**PA14_37770 (Putative hydrolase) in Pseudomonas aeruginosa**

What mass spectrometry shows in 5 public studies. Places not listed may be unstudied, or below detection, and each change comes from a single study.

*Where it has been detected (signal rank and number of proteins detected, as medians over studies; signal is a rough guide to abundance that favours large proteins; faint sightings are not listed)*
• cultured cells	rank 1500 of 2600 (4 studies, 1300 to 2900)

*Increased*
• 6 h vs 1 h of growth [Pseudomonas aeruginosa PA14 liquid cultures]: 4.1× (n=4)
• 10 h vs 1 h of growth [Pseudomonas aeruginosa PA14 liquid cultures]: 3× (n=4)

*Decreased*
• nutrient-replete growth vs 48 h nitrogen starvation [Pseudomonas aeruginosa UCBPP-PA14 cells in MOPS minimal medium]: 8.2× (n=4)